**Rattus norvegicus Copine-7 (Cpne7)**

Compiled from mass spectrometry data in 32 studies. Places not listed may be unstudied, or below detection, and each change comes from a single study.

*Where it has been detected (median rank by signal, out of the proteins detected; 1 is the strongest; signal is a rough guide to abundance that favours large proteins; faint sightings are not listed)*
lateral septum [#580 of 3800 (1 study)]
hippocampus [#650 of 4400 (9 studies, middle half 500 to 820)]
neurointermediate lobe of pituitary [#880 of 7400 (2 studies, 810 to 940)]
medial amygdala [#1200 of 4500 (1 study)]
PC12 cells [#970 of 1900 (1 study)]
glomerulus [#2100 of 6200 (1 study)]
nucleus accumbens [#2300 of 5900 (2 studies, 1900 to 2600)]
brain [#2200 of 3600 (4 studies, 1700 to 2600)]
cerebral cortex [#2300 of 3900 (1 study)]
frontal cortex [#2800 of 5800 (2 studies, 2300 to 3300)]
medial prefrontal cortex [#2600 of 4500 (1 study)]
neocortex [#2300 of 3300 (1 study)]
kidney [#3400 of 7300 (3 studies, 2600 to 5100)]
cultured neuronal cells [#3400 of 6300 (1 study)]
kidney tubules [#3500 of 5900 (1 study)]
spinal cord [#4800 of 7100 (1 study)]

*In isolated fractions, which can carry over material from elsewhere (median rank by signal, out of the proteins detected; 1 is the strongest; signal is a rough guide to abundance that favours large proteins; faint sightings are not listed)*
hippocampus, synaptoneurosomes [#400 of 3800 (1 study)]
hippocampus, synaptosomes [#320 of 2100 (1 study)]
brain, synaptic vesicles [#340 of 2300 (2 studies, 330 to 350)]
frontal cortex, synaptosomes [#2000 of 6700 (1 study)]

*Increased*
ATG5 knockout vs wild type — rat PC12 cells (total cell lysate) — 1.6× (n=3)

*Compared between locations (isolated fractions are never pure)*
synaptic vesicle fraction vs synaptosome fraction — Rattus norvegicus brain — 3.1× higher (n=3)
tubules vs glomeruli, after ex vivo perifusion — Rattus norvegicus — 4.5× lower (n=3)